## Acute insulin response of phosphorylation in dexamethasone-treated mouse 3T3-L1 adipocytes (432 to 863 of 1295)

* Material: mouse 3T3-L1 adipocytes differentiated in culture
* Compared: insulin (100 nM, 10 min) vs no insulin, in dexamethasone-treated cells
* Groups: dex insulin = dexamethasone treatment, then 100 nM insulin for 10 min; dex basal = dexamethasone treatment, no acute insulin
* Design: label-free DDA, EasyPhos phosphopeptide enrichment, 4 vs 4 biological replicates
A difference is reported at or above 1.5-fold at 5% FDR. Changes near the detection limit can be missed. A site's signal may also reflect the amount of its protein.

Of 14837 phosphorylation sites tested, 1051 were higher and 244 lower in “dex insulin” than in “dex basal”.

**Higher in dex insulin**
Tpr S2223 [F6ZDS4]: 8x, 4/4 agree; Ankrd11 S1623 [E9Q4F7]: 7.9x, 4/4 agree; Ahnak S42 [E9Q616]: 7.8x, 4/4 agree; Slc9a1 S707 [Q61165]: 7.8x, 4/4 agree; Cux1 S1467 [P53564]: 7.8x, 2/2 agree; Eml3 S199 [Q8VC03]: 7.7x, 4/4 agree; Cep170 S463 [Q6A065]: 7.7x, 4/4 agree; Shc1 S422 [P98083]: 7.7x, 2/2 agree; Pcbp1 S264 [P60335]: 7.6x, 4/4 agree; Cep350 S1256 [E9Q309]: 7.6x, 3/3 agree; Fam13a S287 [Q8BGI4]: 7.6x, 4/4 agree; Tnks1bp1 T131 [P58871]: 7.5x, 4/4 agree; Nfia T395 [Q02780]: 7.5x, 4/4 agree; Zc3h11a S289 [Q6NZF1]: 7.4x, 4/4 agree; Zdhhc5 S395 [Q8VDZ4]: 7.4x, 4/4 agree; Niban2 S670 [Q8R1F1]: 7.4x, 4/4 agree; C2cd5 T285 [Q7TPS5]: 7.3x, 4/4 agree; Nfia S303 [Q02780]: 7.2x, 4/4 agree; Pdlim5 S137 [Q8CI51]: 7.2x, 4/4 agree; Map1a T2182 [Q9QYR6]: 7.2x, 4/4 agree; Mtor T2474 [Q9JLN9]: 7.1x, 4/4 agree; Zfp36l2 S280 and/or S286 [P23949]: 7.1x, 4/4 agree; Sh3d19 S274 [Q91X43]: 7.1x, 4/4 agree; Plekhg3 S76 [Q4VAC9]: 7x, 4/4 agree; Flnc S2234 [Q8VHX6]: 7x, 4/4 agree; Unk S384 [Q8BL48]: 6.9x, 4/4 agree; Epb41l1 S540 [Q9Z2H5]: 6.9x, 4/4 agree.
Nop2 S59 [Q922K7]: 6.9x, 4/4 agree; Fkbp15 S344 [Q6P9Q6]: 6.9x, 4/4 agree; Maf1 S75 [Q9D0U6]: 6.8x, 4/4 agree; Irs2 S1163 [P81122]: 6.8x, 4/4 agree; Slc1a3 Y523 [P56564]: 6.8x, 4/4 agree; Kif21a S855 [Q9QXL2]: 6.8x, 4/4 agree; Sin3a S431 [Q60520]: 6.8x, 4/4 agree; Lpin1 S392 [Q91ZP3]: 6.7x, 4/4 agree; Tra2a S237 [Q6PFR5]: 6.7x, 4/4 agree; Dr1 S105 [Q91WV0]: 6.6x, 2/2 agree; Tmf1 S112 [B9EKI3]: 6.6x, 3/3 agree; Hdac6 T29 [Q9Z2V5]: 6.6x, 3/3 agree; Bicd2 S336 [Q921C5]: 6.6x, 2/2 agree; Irs2 S362 [P81122]: 6.5x, 4/4 agree; Patl1 S184 [Q3TC46]: 6.5x, 4/4 agree; Slc26a2 S12 [Q62273]: 6.5x, 4/4 agree; Plpp6 S19 [Q9D4F2]: 6.5x, 3/3 agree; Bmi1 S314 [P25916]: 6.5x, 4/4 agree; Mical3 S1216 [Q8CJ19]: 6.5x, 4/4 agree; Rragc T10 [Q99K70]: 6.5x, 4/4 agree; Irs1 S522 [P35569]: 6.5x, 4/4 agree; Rps6 S247 [P62754]: 6.4x, 4/4 agree; Tbc1d4 S577 [Q8BYJ6]: 6.4x, 4/4 agree; Tpd52l2 S12 [Q9CYZ2]: 6.4x, 4/4 agree; Rps6ka5 Y358 [Q8C050]: 6.4x, 3/3 agree; Cic S1080 [Q924A2]: 6.3x, 4/4 agree; Eef2k S70 [O08796]: 6.3x, 4/4 agree.
Zc3h14 S309 [Q8BJ05]: 6.3x, 4/4 agree; Tbc1d4 S673 [Q8BYJ6]: 6.3x, 4/4 agree; Patl1 S179 [Q3TC46]: 6.3x, 4/4 agree; Nfia S396 [Q02780]: 6.3x, 4/4 agree; Fam193a S648 [Q8CGI1]: 6.3x, 4/4 agree; Ccdc50 T28 [Q810U5]: 6.2x, 3/3 agree; Gsk3b S9 [Q9WV60]: 6.2x, 4/4 agree; Tlr9 S423 [Q9EQU3]: 6.2x, 4/4 agree; Ncbp1 S22 [Q3UYV9]: 6.2x, 4/4 agree; Chd2 S1727 [E9PZM4]: 6.2x, 4/4 agree; Ppp1r13l S183 [Q5I1X5]: 6.1x, 4/4 agree; Stx7 S2 [O70439]: 6.1x, 4/4 agree; Arhgap24 T392 [Q8C4V1]: 6.1x, 2/2 agree; Slmap S148 [Q3URD3]: 6x, 4/4 agree; Ube2h S3 and/or S5 [P62257]: 6x, 4/4 agree; Pum1 S209 [Q80U78]: 6x, 4/4 agree; Pdcd4 S457 [Q61823]: 6x, 4/4 agree; Arfip2 T75 [Q8K221]: 5.9x, 4/4 agree; Timm50 S341 [Q9D880]: 5.9x, 3/3 agree; Klf13 S269 [Q9JJZ6]: 5.8x, 4/4 agree; Cep170b S653 [Q80U49]: 5.8x, 4/4 agree; Trip10 S343 [Q8CJ53]: 5.8x, 3/3 agree; Hdgfl2 S454 [Q3UMU9]: 5.8x, 4/4 agree; Asap1 S858 [Q9QWY8]: 5.8x, 4/4 agree; Adat1 S191 [Q9JHI2]: 5.7x, 4/4 agree; Cep350 S1259 [E9Q309]: 5.6x, 4/4 agree; Ndrg2 T348 [Q9QYG0]: 5.6x, 4/4 agree.
Tasor S339 [Q69ZR9]: 5.6x, 4/4 agree; Tns1 S1054 [E9Q0S6]: 5.6x, 4/4 agree; Plekhm1 S436 [Q7TSI1]: 5.6x, 4/4 agree; Pfkfb2 S486 [P70265]: 5.5x, 4/4 agree; Gab1 S420 [Q9QYY0]: 5.5x, 4/4 agree; Pi4k2a S51 [Q2TBE6]: 5.5x, 4/4 agree; Pnn S96 [O35691]: 5.5x, 4/4 agree; Rreb1 S42 [Q3UH06]: 5.5x, 4/4 agree; Cast S518 [P51125]: 5.5x, 4/4 agree; Asap1 S854 [Q9QWY8]: 5.5x, 4/4 agree; Acly S455 [Q91V92]: 5.4x, 4/4 agree; Lmnb1 T21 [P14733]: 5.4x, 3/3 agree; Egfr T695 [Q01279]: 5.4x, 4/4 agree; Cep170 S1150 [Q6A065]: 5.3x, 4/4 agree; Ahnak S5553 [E9Q616]: 5.3x, 4/4 agree; Dbndd2 S117 [Q9CRD4]: 5.3x, 4/4 agree; Tns2 S1003 [Q8CGB6]: 5.3x, 4/4 agree; Cobll1 S770 [Q3UMF0]: 5.3x, 4/4 agree; Rps6ka4 S771 [Q9Z2B9]: 5.3x, 4/4 agree; Pxn S137 [Q8VI36]: 5.2x, 4/4 agree; Irs1 Y489 [P35569]: 5.2x, 2/2 agree; Ncor2 S67 [Q9WU42]: 5.2x, 4/4 agree; Gatad2b S339 [Q8VHR5]: 5.2x, 4/4 agree; Shc1 Y423 [P98083]: 5.2x, 4/4 agree; Prag1 S131 [Q571I4]: 5.2x, 4/4 agree; Zfp36l1 S92 [P23950]: 5.2x, 4/4 agree; Ahdc1 S1498 and/or T1502 [Q6PAL7]: 5.2x, 4/4 agree.
Bod1l S236 [E9Q6J5]: 5.1x, 4/4 agree; Ncor1 S70 [Q60974]: 5.1x, 4/4 agree; Add3 S423 [Q9QYB5]: 5.1x, 4/4 agree; Zc3hav1 S350 [Q3UPF5]: 5.1x, 2/2 agree; Rreb1 S1629 [Q3UH06]: 5.1x, 4/4 agree; Arfip1 S79 [G5E8V9]: 5.1x, 4/4 agree; Ppp1r9b S205 [Q6R891]: 5.1x, 4/4 agree; Pfkfb2 T471 [P70265]: 5.1x, 2/2 agree; Tns1 S1081 [E9Q0S6]: 5x, 3/3 agree; Psma5 S16 [Q9Z2U1]: 5x, 4/4 agree; Arhgef12 S341 [Q8R4H2]: 5x, 4/4 agree; Arhgap5 S968 [P97393]: 4.9x, 4/4 agree; Morc3 S563 [F7BJB9]: 4.9x, 4/4 agree; Nup50 S234 [Q9JIH2]: 4.9x, 4/4 agree; Tom1 S160 and/or T164 [O88746]: 4.9x, 4/4 agree; Zc3h11a S740 [Q6NZF1]: 4.9x, 4/4 agree; Plcg1 S1227 [Q62077]: 4.9x, 3/3 agree; Snx1 T112 [Q9WV80]: 4.9x, 3/3 agree; Tsc22d4 S271 [Q9EQN3]: 4.9x, 4/4 agree; Cic T2277 [Q924A2]: 4.9x, 2/2 agree; Usp24 S1296 [B1AY13]: 4.9x, 4/4 agree; Hmgxb4 S490 [Q80Y32]: 4.8x, 4/4 agree; Bcl9l S939 [Q67FY2]: 4.8x, 4/4 agree; Tbc1d4 S761 [Q8BYJ6]: 4.8x, 4/4 agree; Phf14 S828 [Q9D4H9]: 4.8x, 4/4 agree; Camsap1 S1069 [A2AHC3]: 4.8x, 4/4 agree; Irs2 Y734 [P81122]: 4.8x, 4/4 agree.
Ahnak T4342 [E9Q616]: 4.8x, 4/4 agree; Cic T2300 [Q924A2]: 4.8x, 3/3 agree; Rps6ka3 T365 [P18654]: 4.8x, 4/4 agree; Ppp6r1 S739 [Q7TSI3]: 4.8x, 4/4 agree; Dennd4c S1321 [A6H8H2]: 4.7x, 4/4 agree; Gsk3a S21 [Q2NL51]: 4.7x, 4/4 agree; Ubxn1 S188 [Q922Y1]: 4.7x, 4/4 agree; Ndrg1 S330 [Q62433]: 4.7x, 4/4 agree; Champ1 S532 [Q8K327]: 4.7x, 4/4 agree; Sos1 S1123 [Q62245]: 4.7x, 4/4 agree; Cobll1 S521 [Q3UMF0]: 4.7x, 4/4 agree; Wdr33 S999 [Q8K4P0]: 4.6x, 4/4 agree; Nudc T99 [O35685]: 4.6x, 4/4 agree; Mid1ip1 T66 [Q9CQ20]: 4.6x, 4/4 agree; Sun2 S12 [Q8BJS4]: 4.5x, 4/4 agree; Ep300 S12 [B2RWS6]: 4.5x, 3/3 agree; Vamp3 S48 [P63024]: 4.5x, 4/4 agree; Bcl9l S951 [Q67FY2]: 4.5x, 4/4 agree; Pcbp2 S268 [Q61990]: 4.5x, 4/4 agree; Bbx S159 [Q8VBW5]: 4.5x, 4/4 agree; Cobll1 T390 [Q3UMF0]: 4.5x, 2/2 agree; Larp4b S400 [Q6A0A2]: 4.5x, 4/4 agree; Bcr S236 [Q6PAJ1]: 4.4x, 3/3 agree; Ranbp3 T165 [Q9CT10]: 4.4x, 4/4 agree; Ccdc88a S1719 [Q5SNZ0]: 4.4x, 3/3 agree; Ulk1 S450 [O70405]: 4.4x, 4/4 agree; Bcl9l T954 [Q67FY2]: 4.4x, 4/4 agree.
Toe1 S349 [Q9D2E2]: 4.4x, 4/4 agree; Zfp36l2 S147 [P23949]: 4.4x, 4/4 agree; Zfp36l2 S127 [P23949]: 4.3x, 4/4 agree; Fchsd2 Y667 [Q3USJ8]: 4.3x, 4/4 agree; Afg2a S244 [Q3UMC0]: 4.3x, 4/4 agree; Phf8 S984 [Q80TJ7]: 4.3x, 4/4 agree; Nifk S270 [Q91VE6]: 4.3x, 4/4 agree; Fbxo42 S365 [Q6PDJ6]: 4.3x, 4/4 agree; Shroom1 S188 [Q5SX79]: 4.3x, 4/4 agree; Syde2 S1203 [E9PUP1]: 4.3x, 4/4 agree; Tnks1bp1 S1024 [P58871]: 4.3x, 4/4 agree; Pik3c2a S261 [Q61194]: 4.3x, 4/4 agree; Zc3hc1 S406 [Q80YV2]: 4.3x, 4/4 agree; Map3k3 S166 [Q61084]: 4.3x, 4/4 agree; Srrm2 S2224 [Q8BTI8]: 4.3x, 4/4 agree; Reps1 T481 [O54916]: 4.3x, 4/4 agree; U2surp S244 [Q6NV83]: 4.2x, 4/4 agree; Iqsec1 S106 [Q8R0S2]: 4.2x, 4/4 agree; Ahnak2 S346 [Q3URZ6]: 4.2x, 4/4 agree; Yju2b S300 [Q9D516]: 4.2x, 4/4 agree; Ranbp3 S58 [Q9CT10]: 4.2x, 4/4 agree; Gapvd1 S746 [Q6PAR5]: 4.2x, 4/4 agree; Tns1 T1420 [E9Q0S6]: 4.2x, 4/4 agree; Ahnak S4789 [E9Q616]: 4.2x, 4/4 agree; Luzp1 S823 [Q8R4U7]: 4.1x, 2/2 agree; Mapk8ip3 S585 [Q9ESN9]: 4.1x, 2/2 agree; Cav1 Y14 [P49817]: 4.1x, 4/4 agree.
Epb41l2 Y606 [O70318]: 4.1x, 3/3 agree; Fam13a S397 [Q8BGI4]: 4.1x, 4/4 agree; Bod1l S632 [E9Q6J5]: 4.1x, 4/4 agree; Spag9 S203 [Q58A65]: 4.1x, 4/4 agree; Tmem106b S34 [Q80X71]: 4.1x, 2/2 agree; Irs2 Y814 [P81122]: 4.1x, 4/4 agree; Hexim1 S52 [Q8R409]: 4x, 4/4 agree; Tns1 S1118 [E9Q0S6]: 4x, 4/4 agree; Ahnak S2985 [E9Q616]: 4x, 4/4 agree; Ppp1r12a S507 [Q9DBR7]: 4x, 4/4 agree; Specc1 S847 [Q5SXY1]: 4x, 4/4 agree; Nolc1 S625 [E9Q5C9]: 4x, 4/4 agree; Son S1021 [Q9QX47]: 4x, 4/4 agree; Fam241a S38 [Q9CZL2]: 4x, 4/4 agree; Wdr91 S257 [Q7TMQ7]: 4x, 4/4 agree; Ranbp9 S402 [P69566]: 4x, 4/4 agree; Plin3 S245 [Q9DBG5]: 4x, 4/4 agree; Pi4k2a S9 [Q2TBE6]: 4x, 4/4 agree; Sgta S307 [Q8BJU0]: 4x, 4/4 agree; Sipa1l2 S1461 [Q80TE4]: 3.9x, 4/4 agree; Stat3 S727 [P42227]: 3.9x, 4/4 agree; Jmjd1c S520 [Q69ZK6]: 3.9x, 4/4 agree; Lpin1 S923 [Q91ZP3]: 3.9x, 4/4 agree; Niban2 S653 [Q8R1F1]: 3.9x, 4/4 agree; Nopchap1 S66 [Q9CX66]: 3.9x, 4/4 agree; Golga5 S155 [Q9QYE6]: 3.9x, 4/4 agree; Pabir2 S58 [Q6NZE7]: 3.9x, 3/3 agree.
Hnrnpa1 S199 [P49312]: 3.9x, 4/4 agree; Ahnak S178 [E9Q616]: 3.9x, 4/4 agree; Camsap2 S836 [Q8C1B1]: 3.9x, 4/4 agree; Ccdc6 T373 [D3YZP9]: 3.9x, 4/4 agree; Parg S297 [O88622]: 3.9x, 4/4 agree; Phldb1 S976 [Q6PDH0]: 3.9x, 4/4 agree; Prkaa1 S360 [Q5EG47]: 3.8x, 3/3 agree; Atxn3 S273 [Q9CVD2]: 3.8x, 2/2 agree; Raph1 S1169 [F2Z3U3]: 3.8x, 4/4 agree; Mdm2 S163 [P23804]: 3.8x, 4/4 agree; Sec16a S1995 [E9QAT4]: 3.8x, 4/4 agree; Usp5 S783 [P56399]: 3.8x, 4/4 agree; Strn S376 [O55106]: 3.8x, 2/2 agree; Cebpb T188 [P28033]: 3.8x, 2/2 agree; Mknk2 S74 [Q8CDB0]: 3.8x, 4/4 agree; Rprd2 S1117 [Q6NXI6]: 3.8x, 4/4 agree; Dennd4a S1584 [E9Q8V6]: 3.8x, 4/4 agree; Cobll1 S391 [Q3UMF0]: 3.7x, 3/3 agree; Cmtr1 T29 [Q9DBC3]: 3.7x, 3/3 agree; Adnp S708 [Q9Z103]: 3.7x, 4/4 agree; Ccm2 S402 [Q8K2Y9]: 3.7x, 4/4 agree; Araf S255 [P04627]: 3.7x, 4/4 agree; Supt3 S325 [Q8BVY4]: 3.7x, 4/4 agree; Erbin S1171 [Q80TH2]: 3.7x, 4/4 agree; Irs2 S385 [P81122]: 3.6x, 4/4 agree; Mtx3 S311 [D3YTP3]: 3.6x, 4/4 agree; Smarcad1 S33 [Q04692]: 3.6x, 2/2 agree.
Pxn S83 [Q8VI36]: 3.6x, 4/4 agree; Trip11 S1961 [E9Q512]: 3.6x, 4/4 agree; Taf9 S149 [Q8VI33]: 3.6x, 4/4 agree; Shc1 S139 [P98083]: 3.6x, 4/4 agree; Cic S2304 [Q924A2]: 3.6x, 4/4 agree; Pxn Y88 [Q8VI36]: 3.5x, 4/4 agree; Shroom1 S103 [Q5SX79]: 3.5x, 4/4 agree; Taf15 S373 [Q8BQ46]: 3.5x, 4/4 agree; Ndrg3 T332 [Q9QYF9]: 3.5x, 4/4 agree; Ahnak S3140 [E9Q616]: 3.5x, 4/4 agree; Mtor S2481 [Q9JLN9]: 3.5x, 4/4 agree; Tbc1d4 S348 [Q8BYJ6]: 3.5x, 4/4 agree; Mpp1 S243 [P70290]: 3.5x, 3/3 agree; Cep170b S1166 [Q80U49]: 3.5x, 4/4 agree; Eps15 T779 [P42567]: 3.5x, 4/4 agree; Trafd1 S450 [Q3UDK1]: 3.5x, 4/4 agree; Jade1 S735 [Q6ZPI0]: 3.5x, 4/4 agree; Fchsd2 Y659 [Q3USJ8]: 3.5x, 4/4 agree; Ndrg2 S350 [Q9QYG0]: 3.5x, 4/4 agree; Ythdf2 S39 [Q91YT7]: 3.5x, 4/4 agree; Mideas T647 and/or S653 [E9Q2I4]: 3.4x, 4/4 agree; Dync1i2 S81 [O88487]: 3.4x, 4/4 agree; Plekhg3 S1291 [Q4VAC9]: 3.4x, 4/4 agree; Spag9 T217 [Q58A65]: 3.4x, 4/4 agree; Msl3 T409 [Q9WVG9]: 3.4x, 4/4 agree; Atg2b S1741 [Q80XK6]: 3.4x, 4/4 agree; Pip4p1 S169 [Q3TWL2]: 3.4x, 4/4 agree.
Sorbs1 S261 [Q62417]: 3.4x, 4/4 agree; Pak2 T154 [Q8CIN4]: 3.4x, 4/4 agree; Pdxdc1 T691 [Q99K01]: 3.4x, 4/4 agree; Gab2 S211 [Q9Z1S8]: 3.4x, 4/4 agree; Mid1ip1 S71 [Q9CQ20]: 3.4x, 4/4 agree; Trip10 S351 [Q8CJ53]: 3.4x, 4/4 agree; Irs1 S1096 [P35569]: 3.4x, 4/4 agree; Mtor S2478 [Q9JLN9]: 3.4x, 4/4 agree; Nfatc4 Y317 [Q8K120]: 3.3x, 2/2 agree; Ncor1 S509 [Q60974]: 3.3x, 4/4 agree; Morc2a S737 and/or S741 [Q69ZX6]: 3.3x, 4/4 agree; Irs2 S303 [P81122]: 3.3x, 4/4 agree; Dennd1b S633 [Q3U1T9]: 3.3x, 4/4 agree; Znf609 S413 [Q8BZ47]: 3.3x, 4/4 agree; Frs2 S503 [Q8C180]: 3.3x, 4/4 agree; Ddi2 S128 [A2ADY9]: 3.3x, 4/4 agree; Pcm1 S384 [Q9R0L6]: 3.3x, 4/4 agree; Svil S50 [Q8K4L3]: 3.3x, 4/4 agree; Rilpl1 S13 [Q9JJC6]: 3.3x, 4/4 agree.

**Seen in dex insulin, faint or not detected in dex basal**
Map2k2 S226 [Q63932]: 4/4 replicates; Zc3h4 S923 [Q6ZPZ3]: 4/4 replicates; Eif4ebp2 S4 [P70445]: 4/4 replicates; Atxn1l S282 [P0C7T6]: 4/4 replicates; Irs1 Y1173 [P35569]: 4/4 replicates; Szt2 S2135 [A2A9C3]: 4/4 replicates; Mtdh S491 [Q80WJ7]: 4/4 replicates; Mark2 S40 [Q05512]: 4/4 replicates; Rfx1 S175 [P48377]: 4/4 replicates; Nfil3 S353 [O08750]: 4/4 replicates; Rgl3 S577 [Q3UYI5]: 4/4 replicates; Rad17 S70 [Q6NXW6]: 4/4 replicates; Wrnip1 S75 [Q91XU0]: 4/4 replicates.
Pkn2 S305 [Q8BWW9]: 4/4 replicates; Ranbp2 S1098 [Q9ERU9]: 4/4 replicates; Ceacam2 Y487 [Q925P2]: 4/4 replicates; Irs1 Y983 [P35569]: 4/4 replicates; Tns3 S745 [Q5SSZ5]: 4/4 replicates; R3hcc1 S196 [Q8BSI6]: 4/4 replicates; Ndrg1 S342 [Q62433]: 4/4 replicates; Rad50 S635 [P70388]: 4/4 replicates; Ncoa2 S662 [Q61026]: 4/4 replicates; Wdr81 S1566 [Q5ND34]: 4/4 replicates; Pom121 S116 [Q8K3Z9]: 4/4 replicates; Ttbk2 S1034 [Q3UVR3]: 4/4 replicates; Washc2 S870 [Q6PGL7]: 4/4 replicates.
Bltp1 S3653 [A2AAE1]: 4/4 replicates; Rfx7 S418 [F8VPJ6]: 4/4 replicates; Pde3b S512 [Q61409]: 4/4 replicates; Gkap1 S98 [Q9JMB0]: 4/4 replicates; Marcksl1 S22 [P28667]: 4/4 replicates; Rtn4 S155 [Q99P72]: 4/4 replicates; Znf638 S1105 [Q61464]: 4/4 replicates; Gga2 S414 [Q6P5E6]: 4/4 replicates; Mettl1 S21 [Q9Z120]: 4/4 replicates; Pald1 S347 [P70261]: 4/4 replicates; Ncor1 S2267 [Q60974]: 4/4 replicates; Dock11 S1267 [A2AF47]: 4/4 replicates; Pde3b T380 [Q61409]: 4/4 replicates.
Pde3b S538 [Q61409]: 4/4 replicates; Dido1 S657 [Q8C9B9]: 4/4 replicates; Ehbp1 T673 [Q69ZW3]: 4/4 replicates.

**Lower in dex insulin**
Cdc42ep4 S103 [Q9JM96]: 2x, 4/4 agree; Slain2 S354 [Q8CI08]: 2x, 4/4 agree; Lemd2 S509 [Q6DVA0]: 2x, 4/4 agree; Sh3bp4 S278 [Q921I6]: 2x, 4/4 agree; Brd8 S456 [Q8R3B7]: 2x, 4/4 agree; Clip2 S353 [Q9Z0H8]: 2x, 4/4 agree; Ranbp1 S187 [P34022]: 2x, 4/4 agree; Fnbp1 S299 [Q80TY0]: 2x, 4/4 agree; Pitpnm2 S1263 [Q6ZPQ6]: 2x, 4/4 agree; Med1 S1157 [Q925J9]: 2x, 3/3 agree; Plec T4037 [Q9QXS1]: 2x, 4/4 agree; Slc4a4 T254 [O88343]: 2x, 4/4 agree.
Atg16l1 S269 [Q8C0J2]: 1.9x, 4/4 agree; Map9 S414 [Q3TRR0]: 1.9x, 4/4 agree; Zbtb21 S463 [E9Q444]: 1.9x, 4/4 agree; Epb41l1 S461 and/or S466 [Q9Z2H5]: 1.9x, 4/4 agree; Marcks S163 [P26645]: 1.9x, 4/4 agree; Cep170 T1044 [Q6A065]: 1.9x, 4/4 agree; Acaca S1215 [Q5SWU9]: 1.9x, 4/4 agree; Cic S774 [Q924A2]: 1.9x, 4/4 agree; Plekhg3 S502 [Q4VAC9]: 1.9x, 4/4 agree; Eif4g1 S1081 [Q6NZJ6]: 1.9x, 4/4 agree; Irf2bp2 S443 [E9Q1P8]: 1.9x, 4/4 agree; Prr5 S241 [Q812A5]: 1.9x, 4/4 agree.
Luzp1 S261 [Q8R4U7]: 1.9x, 4/4 agree; Tex2 S294 [Q6ZPJ0]: 1.9x, 4/4 agree; Zranb2 S290 [Q9R020]: 1.8x, 4/4 agree; Zranb2 S294 [Q9R020]: 1.8x, 4/4 agree; Sec22b S137 [O08547]: 1.8x, 4/4 agree; Ssbp2 S321 [Q9CYZ8]: 1.8x, 4/4 agree; Tsc22d4 T57 [Q9EQN3]: 1.8x, 4/4 agree; Acaca S1217 [Q5SWU9]: 1.8x, 4/4 agree; Khdrbs1 S58 [Q60749]: 1.8x, 4/4 agree; Tanc1 S63 [Q0VGY8]: 1.8x, 4/4 agree; Tanc1 S64 [Q0VGY8]: 1.8x, 4/4 agree; Klc1 S520 and/or S523 [O88447]: 1.8x, 4/4 agree.
Apbb2 S330 [Q9DBR4]: 1.8x, 4/4 agree; Aatf S288 [Q9JKX4]: 1.8x, 4/4 agree; Pbrm1 S16 [Q8BSQ9]: 1.8x, 3/3 agree; Ahnak S4648 [E9Q616]: 1.8x, 4/4 agree; Slain2 S358 [Q8CI08]: 1.8x, 4/4 agree; Fnbp1l S295 [Q8K012]: 1.8x, 4/4 agree; Layn S299 [Q8C351]: 1.7x, 4/4 agree; Srrm2 T1370 [Q8BTI8]: 1.7x, 4/4 agree; Dbnl T299 [Q62418]: 1.7x, 4/4 agree; Pinx1 S233 [Q9CZX5]: 1.7x, 4/4 agree; Stxbp5 S760 [Q8K400]: 1.7x, 4/4 agree; Trarg1 S80 [Q8C838]: 1.7x, 4/4 agree.
Srrm1 S784 [Q52KI8]: 1.7x, 4/4 agree; Optn S556 [Q8K3K8]: 1.7x, 4/4 agree; Bltp3b S952 [A2RSJ4]: 1.7x, 4/4 agree; Scaf1 S491 and/or S493 [Q5U4C3]: 1.7x, 4/4 agree; Sh3pxd2a S812 [O89032]: 1.7x, 4/4 agree; Agfg1 T177 [Q8K2K6]: 1.7x, 4/4 agree; Tbc1d4 S598 [Q8BYJ6]: 1.7x, 4/4 agree; Pbx2 S330 [O35984]: 1.7x, 4/4 agree; Kansl1 S922 [Q80TG1]: 1.7x, 3/3 agree; Trarg1 S79 [Q8C838]: 1.7x, 4/4 agree; Ralgapb S710 [Q8BQZ4]: 1.7x, 4/4 agree; Elk1 S325 and/or S327 [P41969]: 1.7x, 4/4 agree.
Rc3h1 S531 [Q4VGL6]: 1.7x, 4/4 agree; Rc3h1 S535 [Q4VGL6]: 1.7x, 4/4 agree; Tbc1d12 S307 [Q6A039]: 1.6x, 4/4 agree; Ap3d1 S760 [O54774]: 1.6x, 4/4 agree; Jcad S1248 [Q5DTX6]: 1.6x, 4/4 agree; Dlc1 S89 [Q9R0Z9]: 1.6x, 4/4 agree; Ahnak S5303 [E9Q616]: 1.6x, 4/4 agree; Srrm2 S452 [Q8BTI8]: 1.6x, 4/4 agree; Arhgef17 S994 [Q80U35]: 1.6x, 4/4 agree; Tcof1 S1216 [O08784]: 1.6x, 4/4 agree; Ppp1r11 S82 [Q8K1L5]: 1.6x, 4/4 agree; Epb41l1 S510 [Q9Z2H5]: 1.6x, 4/4 agree.
Kank2 T14 and/or S19 [Q8BX02]: 1.6x, 4/4 agree; Lemd2 S150 [Q6DVA0]: 1.6x, 4/4 agree; Optn S187 [Q8K3K8]: 1.6x, 4/4 agree; Plin1 S222 [Q8CGN5]: 1.6x, 4/4 agree; Brca1 S717 [P48754]: 1.6x, 4/4 agree; Mdc1 T1056 [Q5PSV9]: 1.6x, 4/4 agree; Cmc2 S71 [Q8K199]: 1.6x, 4/4 agree; Ahnak T551 [E9Q616]: 1.6x, 4/4 agree; Lemd2 S149 [Q6DVA0]: 1.6x, 4/4 agree; Dusp16 S397 [Q6PCP3]: 1.6x, 4/4 agree; Trim56 S450 [Q80VI1]: 1.6x, 4/4 agree; Tmcc1 S134 [Q69ZZ6]: 1.6x, 4/4 agree.
Macf1 S3085 [Q9QXZ0]: 1.6x, 4/4 agree; Frat1 S243 [P70339]: 1.6x, 4/4 agree; Bod1l S2920 [E9Q6J5]: 1.6x, 4/4 agree; Pi4k2a S47 [Q2TBE6]: 1.6x, 4/4 agree; Esyt2 S660 [Q3TZZ7]: 1.6x, 4/4 agree; Ssbp3 S347 [Q9D032]: 1.6x, 4/4 agree; Ube2j1 S266 [Q9JJZ4]: 1.6x, 4/4 agree; Rnf6 S183 [Q9DBU5]: 1.6x, 4/4 agree; Gprin3 S577 [Q8BWS5]: 1.5x, 4/4 agree; Sash1 S723 [P59808]: 1.5x, 4/4 agree; Bcl9l T129 [Q67FY2]: 1.5x, 4/4 agree; Sparcl1 S70 [P70663]: 1.5x, 4/4 agree.
Wnk1 S2367 [P83741]: 1.5x, 4/4 agree; Fbxo42 S488 [Q6PDJ6]: 1.5x, 4/4 agree; Aff1 S197 [O88573]: 1.5x, 4/4 agree; Ahnak S5623 [E9Q616]: 1.5x, 4/4 agree; Srrm2 S1535 [Q8BTI8]: 1.5x, 4/4 agree.